Saccharomyces cerevisiae YPR011C (Uncharacterized mitochondrial carrier YPR011C)

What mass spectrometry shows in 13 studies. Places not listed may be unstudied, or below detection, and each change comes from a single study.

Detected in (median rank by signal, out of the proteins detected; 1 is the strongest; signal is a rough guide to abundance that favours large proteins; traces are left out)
- cultured cells — rank 2000 of 4100 (8 studies, middle half 1900 to 2700)

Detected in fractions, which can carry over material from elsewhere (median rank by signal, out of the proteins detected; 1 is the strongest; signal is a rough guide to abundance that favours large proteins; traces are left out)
- cultured cells, mitochondria — rank 770 of 2800 (3 studies, 700 to 1100)

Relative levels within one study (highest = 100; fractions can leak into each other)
- fractions of cultured cells: 3,000 g pellet 100, 1,000 g pellet 75, 6,000 g pellet 26

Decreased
- nitrogen limitation (C/N 50) vs carbon limitation [Saccharomyces cerevisiae chemostat cultures at dilution rate 0.2 per hour]: 1.6x (n=2)

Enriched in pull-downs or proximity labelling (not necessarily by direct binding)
- Mcm4-GFP pull-down vs untagged control, both untreated [GFP-trap pull-downs from Saccharomyces cerevisiae W303 cells]: quantified only in Mcm4-GFP, untreated (n=4)
- GFP-Mrp17 pull-down vs GFP alone [anti-GFP pull-downs from Saccharomyces cerevisiae cells expressing GFP, induced with galactose for 5 h]: quantified only in GFP-Mrp17 (n=4)
- intermembrane space APEX vs no APEX, wild type [streptavidin pull-downs of biotinylated proteins from isolated mitochondria of Saccharomyces cerevisiae]: quantified only in WT IMS-APEX (n=4)